**Gallus gallus UROD – Uroporphyrinogen decarboxylase**

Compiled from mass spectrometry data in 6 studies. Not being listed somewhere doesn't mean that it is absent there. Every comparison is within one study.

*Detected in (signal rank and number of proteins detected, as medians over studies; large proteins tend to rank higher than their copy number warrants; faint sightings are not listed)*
- midbrain [no. 1300 of 5800 (1 study)]
- liver [no. 1400 of 5300 (1 study)]
- DT40 cells [no. 2000 of 5100 (2 studies, 1900 to 2100)]
- brain [no. 3200 of 6300 (1 study)]
- chondrogenic micromass culture [no. 3200 of 5900 (1 study)]

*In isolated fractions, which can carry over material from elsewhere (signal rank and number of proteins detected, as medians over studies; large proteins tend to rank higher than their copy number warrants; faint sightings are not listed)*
- DT40 cells, chromatin [no. 1100 of 5700 (1 study)]

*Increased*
- day 15 vs day 1 of chondrogenic culture, in chondrogenic micromass cultures from chicken embryonic limb bud chondroprogenitor cells: 2.3x (n=3)
- day 6 vs day 1 of chondrogenic culture, in chondrogenic micromass cultures from chicken embryonic limb bud chondroprogenitor cells: 2.3x (n=3)